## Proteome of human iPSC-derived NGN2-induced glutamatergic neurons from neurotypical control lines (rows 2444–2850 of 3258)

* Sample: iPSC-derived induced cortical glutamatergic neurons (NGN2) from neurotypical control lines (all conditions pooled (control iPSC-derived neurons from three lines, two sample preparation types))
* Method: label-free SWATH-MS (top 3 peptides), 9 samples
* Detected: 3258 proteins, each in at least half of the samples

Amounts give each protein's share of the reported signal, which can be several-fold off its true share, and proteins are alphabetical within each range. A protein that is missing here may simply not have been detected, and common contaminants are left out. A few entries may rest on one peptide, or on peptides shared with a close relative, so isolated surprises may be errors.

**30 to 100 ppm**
AAK1 (AP2-associated protein kinase 1) [Q2M2I8]; AAMP (Angio-associated migratory cell protein) [Q13685]; ABCF3 (ATP-binding cassette sub-family F member 3) [Q9NUQ8]; ABR (Active breakpoint cluster region-related protein) [Q12979]; ACSL1 (Long-chain-fatty-acid--CoA ligase 1) [P33121]; ADAM10 (Disintegrin and metalloproteinase domain-containing protein 10) [O14672]; ADPRHL1 (Inactive ADP-ribosyltransferase ARH2) [Q8NDY3]; AGAP1 (Arf-GAP with GTPase, ANK repeat and PH domain-containing protein 1) [Q9UPQ3]; AGO2 (Protein argonaute-2) [Q9UKV8]; AIF1L (Allograft inflammatory factor 1-like) [Q9BQI0].
ALG5 (Dolichyl-phosphate beta-glucosyltransferase) [Q9Y673]; ARHGEF1 (Rho guanine nucleotide exchange factor 1) [Q92888]; ARID3B (AT-rich interactive domain-containing protein 3B) [Q8IVW6]; ARMC6 (Armadillo repeat-containing protein 6) [Q6NXE6]; ARMT1 (Damage-control phosphatase ARMT1) [Q9H993]; ATG4B (Cysteine protease ATG4B) [Q9Y4P1]; ATG7 (Ubiquitin-like modifier-activating enzyme ATG7) [O95352]; BAG1 (BAG family molecular chaperone regulator 1) [Q99933]; BOP1 (Ribosome biogenesis protein BOP1) [Q14137]; BRD3 (Bromodomain-containing protein 3) [Q15059].
C11orf54 (Ester hydrolase C11orf54) [Q9H0W9]; C11orf98 (Uncharacterized protein C11orf98) [E9PRG8]; CA8 (Carbonic anhydrase-related protein) [P35219]; CAMSAP1 (Calmodulin-regulated spectrin-associated protein 1) [Q5T5Y3]; CBFB (Core-binding factor subunit beta) [Q13951]; CCNY (Cyclin-Y) [Q8ND76]; CD99 (CD99 antigen) [P14209]; CDC123 (Translation initiation factor eIF2 assembly protein) [O75794]; CDK2 (Cyclin-dependent kinase 2) [P24941]; CDK5RAP3 (CDK5 regulatory subunit-associated protein 3) [Q96JB5].
CDKAL1 (Threonylcarbamoyladenosine tRNA methylthiotransferase) [Q5VV42]; CHLSN (Protein cholesin) [Q9BRJ6]; CHMP1B (Charged multivesicular body protein 1b) [Q7LBR1]; CHMP5 (Charged multivesicular body protein 5) [Q9NZZ3]; CHMP7 (Charged multivesicular body protein 7) [Q8WUX9]; CIAO1 (Probable cytosolic iron-sulfur protein assembly protein CIAO1) [O76071]; CIP2A (Protein CIP2A) [Q8TCG1]; CLGN (Calmegin) [O14967]; CLINT1 (Clathrin interactor 1) [Q14677]; CMIP (C-Maf-inducing protein) [Q8IY22].
CNIH4 (Protein cornichon homolog 4) [Q9P003]; CNOT3 (CCR4-NOT transcription complex subunit 3) [O75175]; CNOT9 (CCR4-NOT transcription complex subunit 9) [Q92600]; COL3A1 (Collagen alpha-1(III) chain) [P02461]; COMMD3 (COMM domain-containing protein 3) [Q9UBI1]; COX20 (Cytochrome c oxidase assembly protein COX20, mitochondrial) [Q5RI15]; CPLX2 (Complexin-2) [Q6PUV4]; CRAT (Carnitine O-acetyltransferase) [P43155]; CREB1 (Cyclic AMP-responsive element-binding protein 1) [P16220]; CRNKL1 (Crooked neck-like protein 1) [Q9BZJ0].
CWF19L1 (CWF19-like protein 1) [Q69YN2]; DACH1 (Dachshund homolog 1) [Q9UI36]; DBR1 (Lariat debranching enzyme) [Q9UK59]; DCTN5 (Dynactin subunit 5) [Q9BTE1]; DDRGK1 (DDRGK domain-containing protein 1) [Q96HY6]; DDX24 (ATP-dependent RNA helicase DDX24) [Q9GZR7]; DDX49 (Probable ATP-dependent RNA helicase DDX49) [Q9Y6V7]; DDX50 (ATP-dependent RNA helicase DDX50) [Q9BQ39]; DDX56 (Probable ATP-dependent RNA helicase DDX56) [Q9NY93]; DENR (Density-regulated protein) [O43583].
DERA (Deoxyribose-phosphate aldolase) [Q9Y315]; DHRS7 (Dehydrogenase/reductase SDR family member 7) [Q9Y394]; DHX38 (Pre-mRNA-splicing factor ATP-dependent RNA helicase PRP16) [Q92620]; DICER1 (Endoribonuclease Dicer) [Q9UPY3]; DNAAF5 (Dynein axonemal assembly factor 5) [Q86Y56]; DNAJC2 (DnaJ homolog subfamily C member 2) [Q99543]; DOCK10 (Dedicator of cytokinesis protein 10) [Q96BY6]; DPM3 (Dolichol-phosphate mannosyltransferase subunit 3) [Q9P2X0]; DRG2 (Developmentally-regulated GTP-binding protein 2) [P55039]; ECE1 (Endothelin-converting enzyme 1) [P42892].
EHD4 (EH domain-containing protein 4) [Q9H223]; EHMT1 (Histone-lysine N-methyltransferase EHMT1) [Q9H9B1]; EIF2AK2 (Interferon-induced, double-stranded RNA-activated protein kinase) [P19525]; EMC7 (Endoplasmic reticulum membrane protein complex subunit 7) [Q9NPA0]; EMG1 (Ribosomal RNA small subunit methyltransferase NEP1) [Q92979]; ENDOD1 (Endonuclease domain-containing 1 protein) [O94919]; ENG (Endoglin) [P17813]; EPHA2 (Ephrin type-A receptor 2) [P29317]; ERAP1 (Endoplasmic reticulum aminopeptidase 1) [Q9NZ08]; EXOC8 (Exocyst complex component 8) [Q8IYI6].
EXOSC5 (Exosome complex component RRP46) [Q9NQT4]; FANCI (Fanconi anemia group I protein) [Q9NVI1]; FHOD1 (FH1/FH2 domain-containing protein 1) [Q9Y613]; FKBP9 (Peptidyl-prolyl cis-trans isomerase FKBP9) [O95302]; FSD1L (FSD1-like protein) [Q9BXM9]; GABPA (GA-binding protein alpha chain) [Q06546]; GALNT2 (Polypeptide N-acetylgalactosaminyltransferase 2) [Q10471]; GATAD2A (Transcriptional repressor p66-alpha) [Q86YP4]; GBF1 (Golgi-specific brefeldin A-resistance guanine nucleotide exchange factor 1) [Q92538]; GMPPA (Mannose-1-phosphate guanylyltransferase regulatory subunit alpha) [Q96IJ6].
GMPR2 (GMP reductase 2) [Q9P2T1]; GOLIM4 (Golgi integral membrane protein 4) [O00461]; GPKOW (G-patch domain and KOW motifs-containing protein) [Q92917]; GPM6B (Neuronal membrane glycoprotein M6-b) [Q13491]; GRK5 (G protein-coupled receptor kinase 5) [P34947]; GRWD1 (Glutamate-rich WD repeat-containing protein 1) [Q9BQ67]; GSTZ1 (Maleylacetoacetate isomerase) [O43708]; GTF2F2 (General transcription factor IIF subunit 2) [P13984]; H3-3A (Histone H3.3) [P84243]; HDAC1 (Histone deacetylase 1) [Q13547].
HELLS (Lymphoid-specific helicase) [Q9NRZ9]; HERC4 (Probable E3 ubiquitin-protein ligase HERC4) [Q5GLZ8]; HEXIM1 (Protein HEXIM1) [O94992]; HOMER3 (Homer protein homolog 3) [Q9NSC5]; HOOK3 (Protein Hook homolog 3) [Q86VS8]; HRC (Sarcoplasmic reticulum histidine-rich calcium-binding protein) [P23327]; HSDL2 (Hydroxysteroid dehydrogenase-like protein 2) [Q6YN16]; IER3IP1 (Immediate early response 3-interacting protein 1) [Q9Y5U9]; INPP1 (Inositol polyphosphate 1-phosphatase) [P49441]; IRF2BPL (Probable E3 ubiquitin-protein ligase IRF2BPL) [Q9H1B7].
ISY1 (Pre-mRNA-splicing factor ISY1 homolog) [Q9ULR0]; KIF15 (Kinesin-like protein KIF15) [Q9NS87]; KIF1A (Kinesin-like protein KIF1A) [Q12756]; KIF5A (Kinesin heavy chain isoform 5A) [Q12840]; KPNA6 (Importin subunit alpha-7) [O60684]; LARP7 (La-related protein 7) [Q4G0J3]; LAS1L (Ribosomal biogenesis protein LAS1L) [Q9Y4W2]; LEMD3 (Inner nuclear membrane protein Man1) [Q9Y2U8]; LEO1 (RNA polymerase-associated protein LEO1) [Q8WVC0]; LIMS1 (LIM and senescent cell antigen-like-containing domain protein 1) [P48059].
LRPAP1 (Alpha-2-macroglobulin receptor-associated protein) [P30533]; MADD (MAP kinase-activating death domain protein) [Q8WXG6]; MAK16 (Protein MAK16 homolog) [Q9BXY0]; MAP2K2 (Dual specificity mitogen-activated protein kinase kinase 2) [P36507]; MARCHF5 (E3 ubiquitin-protein ligase MARCHF5) [Q9NX47]; MBOAT7 (Membrane-bound acylglycerophosphatidylinositol O-acyltransferase MBOAT7) [Q96N66]; MEAF6 (Chromatin modification-related protein MEAF6) [Q9HAF1]; MEAK7 (MTOR-associated protein MEAK7) [Q6P9B6]; MECP2 (Methyl-CpG-binding protein 2) [P51608]; METTL3 (N(6)-adenosine-methyltransferase catalytic subunit METTL3) [Q86U44].
MFGE8 (Lactadherin) [Q08431]; MMP14 (Matrix metalloproteinase-14) [P50281]; MRGBP (MRG/MORF4L-binding protein) [Q9NV56]; MRPL14 (Large ribosomal subunit protein uL14m) [Q6P1L8]; MRPL22 (Large ribosomal subunit protein uL22m) [Q9NWU5]; MRPL41 (Large ribosomal subunit protein mL41) [Q8IXM3]; MRPS17 (Small ribosomal subunit protein uS17m) [Q9Y2R5]; MRPS21 (Small ribosomal subunit protein bS21m) [P82921]; MRPS28 (Small ribosomal subunit protein bS1m) [Q9Y2Q9]; MT-CYB (Cytochrome b) [P00156].
MTMR2 (Phosphatidylinositol-3,5-bisphosphate 3-phosphatase MTMR2) [Q13614]; MTMR7 (Phosphatidylinositol-3-phosphate phosphatase MTMR7) [Q9Y216]; MTX1 (Metaxin-1) [Q13505]; MYL9 (Myosin regulatory light polypeptide 9) [P24844]; NAA10 (N-alpha-acetyltransferase 10) [P41227]; NCK2 (Cytoplasmic protein NCK2) [O43639]; NCS1 (Neuronal calcium sensor 1) [P62166]; NEMF (Ribosome quality control complex subunit NEMF) [O60524]; NEU1 (Sialidase-1) [Q99519]; NLE1 (Notchless protein homolog 1) [Q9NVX2].
NOL9 (Polynucleotide 5'-hydroxyl-kinase NOL9) [Q5SY16]; NOVA1 (RNA-binding protein Nova-1) [P51513]; NUDT1 (Oxidized purine nucleoside triphosphate hydrolase) [P36639]; NUDT11 (Diphosphoinositol polyphosphate phosphohydrolase 3-beta) [Q96G61]; NUP35 (Nucleoporin NUP35) [Q8NFH5]; OCIAD2 (OCIA domain-containing protein 2) [Q56VL3]; PAM16 (Mitochondrial import inner membrane translocase subunit TIM16) [Q9Y3D7]; PCCA (Propionyl-CoA carboxylase alpha chain, mitochondrial) [P05165]; PCCB (Propionyl-CoA carboxylase beta chain, mitochondrial) [P05166]; PCID2 (PCI domain-containing protein 2) [Q5JVF3].
PDLIM3 (PDZ and LIM domain protein 3) [Q53GG5]; PDPR (Pyruvate dehydrogenase phosphatase regulatory subunit, mitochondrial) [Q8NCN5]; PGM3 (Phosphoacetylglucosamine mutase) [O95394]; PHF5A (PHD finger-like domain-containing protein 5A) [Q7RTV0]; PHLDB1 (Pleckstrin homology-like domain family B member 1) [Q86UU1]; PIGK (GPI-anchor transamidase) [Q92643]; PIP4P1 (Type 1 phosphatidylinositol 4,5-bisphosphate 4-phosphatase) [Q86T03]; PIP4P2 (Type 2 phosphatidylinositol 4,5-bisphosphate 4-phosphatase) [Q8N4L2]; PLCB3 (1-phosphatidylinositol 4,5-bisphosphate phosphodiesterase beta-3) [Q01970]; PLCL1 (Inactive phospholipase C-like protein 1) [Q15111].
PLEKHA5 (Pleckstrin homology domain-containing family A member 5) [Q9HAU0]; PLPP3 (Phospholipid phosphatase 3) [O14495]; PLXNA3 (Plexin-A3) [P51805]; PMM2 (Phosphomannomutase 2) [O15305]; PNPLA8 (Calcium-independent phospholipase A2-gamma) [Q9NP80]; POFUT1 (GDP-fucose protein O-fucosyltransferase 1) [Q9H488]; POLR1A (DNA-directed RNA polymerase I subunit RPA1) [O95602]; POLR2G (DNA-directed RNA polymerase II subunit RPB7) [P62487]; PPCS (Phosphopantothenate--cysteine ligase) [Q9HAB8]; PPIL4 (Peptidyl-prolyl cis-trans isomerase-like 4) [Q8WUA2].
PPM1B (Protein phosphatase 1B) [O75688]; PPP1R18 (Phostensin) [Q6NYC8]; PRKCI (Protein kinase C iota type) [P41743]; PRPF38B (Pre-mRNA-splicing factor 38B) [Q5VTL8]; PRRC2A (Protein PRRC2A) [P48634]; PSME4 (Proteasome activator complex subunit 4) [Q14997]; PTPN23 (Tyrosine-protein phosphatase non-receptor type 23) [Q9H3S7]; PTS (6-pyruvoyl tetrahydrobiopterin synthase) [Q03393]; PXN (Paxillin) [P49023]; RANBP6 (Ran-binding protein 6) [O60518].
RAP2B (Ras-related protein Rap-2b) [P61225]; RBMS1 (RNA-binding motif, single-stranded-interacting protein 1) [P29558]; RCOR2 (REST corepressor 2) [Q8IZ40]; REEP1 (Receptor expression-enhancing protein 1) [Q9H902]; RELA (Transcription factor p65) [Q04206]; RER1 (Protein RER1) [O15258]; RHBDD2 (Rhomboid domain-containing protein 2) [Q6NTF9]; RIF1 (Telomere-associated protein RIF1) [Q5UIP0]; RIMS3 (Regulating synaptic membrane exocytosis protein 3) [Q9UJD0]; RNF114 (E3 ubiquitin-protein ligase RNF114) [Q9Y508].
RNF40 (E3 ubiquitin-protein ligase BRE1B) [O75150]; ROCK2 (Rho-associated protein kinase 2) [O75116]; RPAP3 (RNA polymerase II-associated protein 3) [Q9H6T3]; RPS27L (Ribosomal protein eS27-like) [Q71UM5]; RRM2 (Ribonucleoside-diphosphate reductase subunit M2) [P31350]; RRP1 (Ribosomal RNA processing protein 1 homolog A) [P56182]; RUNDC3A (RUN domain-containing protein 3A) [Q59EK9]; S100A10 (Protein S100-A10) [P60903]; SAP30BP (SAP30-binding protein) [Q9UHR5]; SBF1 (Myotubularin-related protein 5) [O95248].
SCARB1 (Scavenger receptor class B member 1) [Q8WTV0]; SCYL1 (N-terminal kinase-like protein) [Q96KG9]; SEC11C (Signal peptidase complex catalytic subunit SEC11C) [Q9BY50]; SEC16A (Protein transport protein Sec16A) [O15027]; SEC23B (Protein transport protein Sec23B) [Q15437]; SEPTIN10 (Septin-10) [Q9P0V9]; SETMAR (Histone-lysine N-methyltransferase SETMAR) [Q53H47]; SF3B4 (Splicing factor 3B subunit 4) [Q15427]; SF3B5 (Splicing factor 3B subunit 5) [Q9BWJ5]; SFT2D3 (Vesicle transport protein SFT2C) [Q587I9].
SGPL1 (Sphingosine-1-phosphate lyase 1) [O95470]; SH3BP1 (SH3 domain-binding protein 1) [Q9Y3L3]; SHC1 (SHC-transforming protein 1) [P29353]; SKIC3 (Superkiller complex protein 3) [Q6PGP7]; SKIC8 (Superkiller complex protein 8) [Q9GZS3]; SLAIN2 (SLAIN motif-containing protein 2) [Q9P270]; SLC1A5 (Neutral amino acid transporter B(0)) [Q15758]; SLC25A10 (Mitochondrial dicarboxylate carrier) [Q9UBX3]; SLC30A7 (Zinc transporter 7) [Q8NEW0]; SLC30A9 (Proton-coupled zinc antiporter SLC30A9, mitochondrial) [Q6PML9].
SLC35B2 (Adenosine 3'-phospho 5'-phosphosulfate transporter 1) [Q8TB61]; SLC7A1 (High affinity cationic amino acid transporter 1) [P30825]; SMARCA1 (SWI/SNF-related matrix-associated actin-dependent regulator of chromatin subfamily A member 1) [P28370]; SNAP23 (Synaptosomal-associated protein 23) [O00161]; SNF8 (Vacuolar-sorting protein SNF8) [Q96H20]; SNX18 (Sorting nexin-18) [Q96RF0]; SNX5 (Sorting nexin-5) [Q9Y5X3]; SOD3 (Extracellular superoxide dismutase [Cu-Zn]) [P08294]; SPAG9 (C-Jun-amino-terminal kinase-interacting protein 4) [O60271]; SPRY4 (Protein sprouty homolog 4) [Q9C004].
SPTLC1 (Serine palmitoyltransferase 1) [O15269]; SRSF4 (Serine/arginine-rich splicing factor 4) [Q08170]; SSU72 (RNA polymerase II subunit A C-terminal domain phosphatase SSU72) [Q9NP77]; STAT1 (Signal transducer and activator of transcription 1-alpha/beta) [P42224]; STRA6 (Receptor for retinol uptake STRA6) [Q9BX79]; STRN3 (Striatin-3) [Q13033]; SUMF2 (Inactive C-alpha-formylglycine-generating enzyme 2) [Q8NBJ7]; SWAP70 (Switch-associated protein 70) [Q9UH65]; SYPL1 (Synaptophysin-like protein 1) [Q16563]; TAB1 (TGF-beta-activated kinase 1 and MAP3K7-binding protein 1) [Q15750].
TBRG4 (FAST kinase domain-containing protein 4) [Q969Z0]; TEX10 (Testis-expressed protein 10) [Q9NXF1]; THUMPD1 (THUMP domain-containing protein 1) [Q9NXG2]; TIGAR (Fructose-2,6-bisphosphatase TIGAR) [Q9NQ88]; TIMM8B (Mitochondrial import inner membrane translocase subunit Tim8 B) [Q9Y5J9]; TJP2 (Tight junction protein 2) [Q9UDY2]; TKFC (Triokinase/FMN cyclase) [Q3LXA3]; TMA16 (Translation machinery-associated protein 16) [Q96EY4]; TMED4 (Transmembrane emp24 domain-containing protein 4) [Q7Z7H5]; TMEM205 (Transmembrane protein 205) [Q6UW68].
TMEM263 (Transmembrane protein 263) [Q8WUH6]; TMEM9 (Proton-transporting V-type ATPase complex assembly regulator TMEM9) [Q9P0T7]; TMT1A (Thiol S-methyltransferase TMT1A) [Q9H8H3]; TMX2 (Thioredoxin-related transmembrane protein 2) [Q9Y320]; TMX3 (Protein disulfide-isomerase TMX3) [Q96JJ7]; TNKS1BP1 (182 kDa tankyrase-1-binding protein) [Q9C0C2]; TOMM20 (Mitochondrial import receptor subunit TOM20 homolog) [Q15388]; TRAPPC4 (Trafficking protein particle complex subunit 4) [Q9Y296]; TRIM36 (E3 ubiquitin-protein ligase TRIM36) [Q9NQ86]; TRIP13 (Pachytene checkpoint protein 2 homolog) [Q15645].
TRIR (Telomerase RNA component interacting RNase) [Q9BQ61]; TRNT1 (CCA tRNA nucleotidyltransferase 1, mitochondrial) [Q96Q11]; TRRAP (Transformation/transcription domain-associated protein) [Q9Y4A5]; TSC22D1 (TSC22 domain family protein 1) [Q15714]; TST (Thiosulfate sulfurtransferase) [Q16762]; TUBG1 (Tubulin gamma-1 chain) [P23258]; TXNDC9 (Thioredoxin domain-containing protein 9) [O14530]; UAP1 (UDP-N-acetylhexosamine pyrophosphorylase) [Q16222]; UBA5 (Ubiquitin-like modifier-activating enzyme 5) [Q9GZZ9]; UBE2S (Ubiquitin-conjugating enzyme E2 S) [Q16763].
UBXN4 (UBX domain-containing protein 4) [Q92575]; UCK2 (Uridine-cytidine kinase 2) [Q9BZX2]; UHRF1 (E3 ubiquitin-protein ligase UHRF1) [Q96T88]; UNC119B (Protein unc-119 homolog B) [A6NIH7]; UQCR10 (Cytochrome b-c1 complex subunit 9) [Q9UDW1]; URM1 (Ubiquitin-related modifier 1) [Q9BTM9]; UTP14A (U3 small nucleolar RNA-associated protein 14 homolog A) [Q9BVJ6]; WASF1 (Actin-binding protein WASF1) [Q92558]; WASHC5 (WASH complex subunit 5) [Q12768]; WDHD1 (WD repeat and HMG-box DNA-binding protein 1) [O75717].
WDR43 (WD repeat-containing protein 43) [Q15061]; WDR45B (WD repeat domain phosphoinositide-interacting protein 3) [Q5MNZ6]; WDR70 (WD repeat-containing protein 70) [Q9NW82]; XXYLT1 (Xyloside xylosyltransferase 1) [Q8NBI6]; YARS2 (Tyrosine--tRNA ligase, mitochondrial) [Q9Y2Z4]; YIF1B (Protein YIF1B) [Q5BJH7]; ZC3H15 (Zinc finger CCCH domain-containing protein 15) [Q8WU90]; ZC3H7B (Zinc finger CCCH domain-containing protein 7B) [Q9UGR2]; ZMYND8 (MYND-type zinc finger-containing chromatin reader ZMYND8) [Q9ULU4]; ZPR1 (Zinc finger protein ZPR1) [O75312].

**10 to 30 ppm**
AGPAT4 (1-acyl-sn-glycerol-3-phosphate acyltransferase delta) [Q9NRZ5]; APP (Amyloid-beta precursor protein) [P05067]; ARMC1 (Armadillo repeat-containing protein 1) [Q9NVT9]; ARSA (Arylsulfatase A) [P15289]; ATL1 (Atlastin-1) [Q8WXF7]; ATP6V1D (V-type proton ATPase subunit D) [Q9Y5K8]; B3GAT3 (Galactosylgalactosylxylosylprotein 3-beta-glucuronosyltransferase 3) [O94766]; BCL2L13 (Bcl-2-like protein 13) [Q9BXK5]; BID (BH3-interacting domain death agonist) [P55957]; BLVRB (Flavin reductase (NADPH)) [P30043]; CCDC92 (Coiled-coil domain-containing protein 92) [Q53HC0].
CDC27 (Cell division cycle protein 27 homolog) [P30260]; CDKN2AIP (CDKN2A-interacting protein) [Q9NXV6]; CHAF1B (Chromatin assembly factor 1 subunit B) [Q13112]; CHCHD2 (Coiled-coil-helix-coiled-coil-helix domain-containing protein 2) [Q9Y6H1]; CNOT7 (CCR4-NOT transcription complex subunit 7) [Q9UIV1]; COLEC12 (Collectin-12) [Q5KU26]; CSTF2T (Cleavage stimulation factor subunit 2 tau variant) [Q9H0L4]; DCUN1D1 (DCN1-like protein 1) [Q96GG9]; DHX16 (Pre-mRNA-splicing factor ATP-dependent RNA helicase DHX16) [O60231]; DIP2B (Disco-interacting protein 2 homolog B) [Q9P265]; EFL1 (Elongation factor-like GTPase 1) [Q7Z2Z2].
EIF4G3 (Eukaryotic translation initiation factor 4 gamma 3) [O43432]; ELP2 (Elongator complex protein 2) [Q6IA86]; EPN2 (Epsin-2) [O95208]; ESYT2 (Extended synaptotagmin-2) [A0FGR8]; EXOC7 (Exocyst complex component 7) [Q9UPT5]; FABP7 (Fatty acid-binding protein, brain) [O15540]; FBXO30 (F-box only protein 30) [Q8TB52]; FYTTD1 (UAP56-interacting factor) [Q96QD9]; G6PC3 (Glucose-6-phosphatase 3) [Q9BUM1]; GET4 (Golgi to ER traffic protein 4 homolog) [Q7L5D6]; GJA1 (Gap junction alpha-1 protein) [P17302].
GNL2 (Nucleolar GTP-binding protein 2) [Q13823]; GON7 (EKC/KEOPS complex subunit GON7) [Q9BXV9]; HEBP2 (Heme-binding protein 2) [Q9Y5Z4]; HGH1 (Protein HGH1 homolog) [Q9BTY7]; HPF1 (Histone PARylation factor 1) [Q9NWY4]; ITGAV (Integrin alpha-V) [P06756]; ITPR3 (Inositol 1,4,5-trisphosphate-gated calcium channel ITPR3) [Q14573]; KANK4 (KN motif and ankyrin repeat domain-containing protein 4) [Q5T7N3]; KPNA4 (Importin subunit alpha-3) [O00629]; LRWD1 (Leucine-rich repeat and WD repeat-containing protein 1) [Q9UFC0]; LYAR (Cell growth-regulating nucleolar protein) [Q9NX58].
LZTFL1 (Leucine zipper transcription factor-like protein 1) [Q9NQ48]; MAGT1 (Dolichyl-diphosphooligosaccharide--protein glycosyltransferase subunit MAGT1) [Q9H0U3]; MAN2B2 (Epididymis-specific alpha-mannosidase) [Q9Y2E5]; METTL13 (eEF1A lysine and N-terminal methyltransferase) [Q8N6R0]; MRPL39 (Large ribosomal subunit protein mL39) [Q9NYK5]; MRPL50 (Large ribosomal subunit protein mL50) [Q8N5N7]; MRPS14 (Small ribosomal subunit protein uS14m) [O60783]; MRPS34 (Small ribosomal subunit protein mS34) [P82930]; NAGLU (Alpha-N-acetylglucosaminidase) [P54802]; NEGR1 (Neuronal growth regulator 1) [Q7Z3B1]; NELFA (Negative elongation factor A) [Q9H3P2].
NIP7 (60S ribosome subunit biogenesis protein NIP7 homolog) [Q9Y221]; NIPBL (Nipped-B-like protein) [Q6KC79]; NPC1 (NPC intracellular cholesterol transporter 1) [O15118]; NRP2 (Neuropilin-2) [O60462]; NUP58 (Nucleoporin p58/p45) [Q9BVL2]; OGFR (Opioid growth factor receptor) [Q9NZT2]; OSBPL9 (Oxysterol-binding protein-related protein 9) [Q96SU4]; OSGEP (tRNA N6-adenosine threonylcarbamoyltransferase) [Q9NPF4]; OXA1L (Mitochondrial inner membrane protein OXA1L) [Q15070]; PABPC3 (Polyadenylate-binding protein 3) [Q9H361]; PACS1 (Phosphofurin acidic cluster sorting protein 1) [Q6VY07].
PALS2 (Protein PALS2) [Q9NZW5]; PICK1 (PRKCA-binding protein) [Q9NRD5]; PIN4 (Peptidyl-prolyl cis-trans isomerase NIMA-interacting 4) [Q9Y237]; PNO1 (RNA-binding protein PNO1) [Q9NRX1]; POP1 (Ribonucleases P/MRP protein subunit POP1) [Q99575]; PPP6C (Serine/threonine-protein phosphatase 6 catalytic subunit) [O00743]; PQBP1 (Polyglutamine-binding protein 1) [O60828]; PRNP (Major prion protein) [P04156]; PRRC1 (Protein PRRC1) [Q96M27]; PRUNE1 (Exopolyphosphatase PRUNE1) [Q86TP1]; PSMG1 (Proteasome assembly chaperone 1) [O95456].
PTPRA (Receptor-type tyrosine-protein phosphatase alpha) [P18433]; RAB1B (Ras-related protein Rab-1B) [Q9H0U4]; RAB23 (Ras-related protein Rab-23) [Q9ULC3]; RAB8A (Ras-related protein Rab-8A) [P61006]; RING1 (E3 ubiquitin-protein ligase RING1) [Q06587]; RPS4Y1 (Small ribosomal subunit protein eS4, Y isoform 1) [P22090]; SCAF4 (SR-related and CTD-associated factor 4) [O95104]; SCG2 (Secretogranin-2) [P13521]; SCRIB (Protein scribble homolog) [Q14160]; SELENON (Selenoprotein N) [Q9NZV5]; SENP3 (Sentrin-specific protease 3) [Q9H4L4].
SHMT1 (Serine hydroxymethyltransferase, cytosolic) [P34896]; SMARCAD1 (SWI/SNF-related matrix-associated actin-dependent regulator of chromatin subfamily A containing DEAD/H box 1) [Q9H4L7]; SPART (Spartin) [Q8N0X7]; SPG21 (Maspardin) [Q9NZD8]; SPOUT1 (28S rRNA (uridine-N(3))-methyltransferase) [Q5T280]; SQSTM1 (Sequestosome-1) [Q13501]; STK24 (Serine/threonine-protein kinase 24) [Q9Y6E0]; STOM (Stomatin) [P27105]; TARBP2 (RISC-loading complex subunit TARBP2) [Q15633]; TAX1BP3 (Tax1-binding protein 3) [O14907]; TOR1A (Torsin-1A) [O14656].
TPM2 (Tropomyosin beta chain) [P07951]; TRMT5 (tRNA (guanine(37)-N(1))-methyltransferase) [Q32P41]; UBR7 (Putative E3 ubiquitin-protein ligase UBR7) [Q8N806]; UQCRQ (Cytochrome b-c1 complex subunit 8) [O14949]; UTP20 (Small subunit processome component 20 homolog) [O75691]; WLS (Protein wntless homolog) [Q5T9L3]; YTHDF3 (YTH domain-containing family protein 3) [Q7Z739]; ZNF346 (Zinc finger protein 346) [Q9UL40].